## Probable outer membrane protein (PA3526) in Pseudomonas aeruginosa

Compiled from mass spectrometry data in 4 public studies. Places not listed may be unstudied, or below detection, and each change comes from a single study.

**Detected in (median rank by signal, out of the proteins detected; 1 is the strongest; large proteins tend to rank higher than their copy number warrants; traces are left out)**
  cultured cells (Pseudomonas aeruginosa with Pseudomonas phage WCHPA-P1) — rank 1800 of 3400 (1 study)
  cultured cells — rank 2400 of 4000 (2 studies, 2000 to 2800)

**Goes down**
  Pseudomonas aeruginosa cultured in LB medium to early stationary phase | oxaborole-resistant mutant 5 vs wild type | 1.5× (n=4)